**PF3D7_1125900, XTBD domain-containing protein, putative in Plasmodium falciparum**

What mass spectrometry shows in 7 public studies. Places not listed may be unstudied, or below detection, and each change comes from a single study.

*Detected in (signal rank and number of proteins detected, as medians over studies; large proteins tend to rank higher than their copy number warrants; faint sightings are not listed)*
  stage V gametocytes [rank 1100 of 2300 (1 study)]
  cultured cells (Plasmodium falciparum with Homo sapiens) [rank 1200 of 2600 (1 study)]
  asexual blood stage (Plasmodium falciparum with Homo sapiens) [rank 1800 of 5900 (1 study)]
  gametocytes [rank 1700 of 4300 (1 study)]
  cultured cells [rank 2100 of 3800 (2 studies, 1500 to 2700)]

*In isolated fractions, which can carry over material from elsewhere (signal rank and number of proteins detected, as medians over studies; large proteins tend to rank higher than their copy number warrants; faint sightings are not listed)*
  gametocytes, 25-35% sucrose fraction [rank 210 of 1600 (1 study)]
  gametocytes, 35-45% sucrose fraction [rank 310 of 1700 (1 study)]
  gametocytes, 45-60% sucrose fraction [rank 330 of 1700 (1 study)]

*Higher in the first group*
  Plasmodium falciparum gametocytes in cultured human red blood cells | GD1 knockout vs wild type, day 5 | 1.6× (n=5)

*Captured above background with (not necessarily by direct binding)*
  streptavidin pull-downs from schizont-stage Plasmodium falciparum NF54 parasites cultured in human erythrocytes | PfSAMS-GFP-BirA pull-down vs wild-type NF54 control pull-down | quantified only in PfSAMS BioID (n=3)